## Vha68-2 V-type proton ATPase catalytic subunit A in Anopheles gambiae

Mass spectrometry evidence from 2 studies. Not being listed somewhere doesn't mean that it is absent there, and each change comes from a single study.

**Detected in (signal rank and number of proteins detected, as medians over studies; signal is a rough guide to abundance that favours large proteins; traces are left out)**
- salivary gland; no. 55 of 2600 (1 study)
- salivary gland (Anopheles gambiae with Plasmodium berghei); no. 61 of 3000 (1 study)
- Ag55 cells (Anopheles gambiae with Autographa californica multiple nucleopolyhedrovirus); no. 130 of 1300 (1 study)